I79_000392 – DnaJ homolog subfamily C member 3 in Cricetulus griseus [G3GS78]

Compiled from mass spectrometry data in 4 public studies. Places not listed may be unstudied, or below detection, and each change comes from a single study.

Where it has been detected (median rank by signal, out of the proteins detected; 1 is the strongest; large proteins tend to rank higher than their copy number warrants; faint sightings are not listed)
- CHO-K1GS cells  #970 of 4700 (1 study)
- CHO-K1 cells  #1400 of 4400 (3 studies, 920 to 1900)

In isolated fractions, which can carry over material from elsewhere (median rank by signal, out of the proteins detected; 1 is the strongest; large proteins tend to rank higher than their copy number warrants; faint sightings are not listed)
- CHO cells, subcellular fractions pooled  #830 of 4600 (1 study)